## Methanococcus maripaludis rps4 – Small ribosomal subunit protein uS4 [Q6LXN0]

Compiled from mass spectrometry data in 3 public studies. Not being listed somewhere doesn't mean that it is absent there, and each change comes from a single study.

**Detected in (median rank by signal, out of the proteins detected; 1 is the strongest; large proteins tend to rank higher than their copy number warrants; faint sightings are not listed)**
- cultured cells (Methanococcus maripaludis with Desulfovibrio vulgaris): rank 96 of 3000 (1 study)
- cultured cells: rank 130 of 730 (3 studies, 26 to 190)

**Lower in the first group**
- HR2 coculture sample 1000 vs ancestral coculture, in syntrophic coculture of Methanococcus maripaludis and Desulfovibrio vulgaris: 2× (n=5)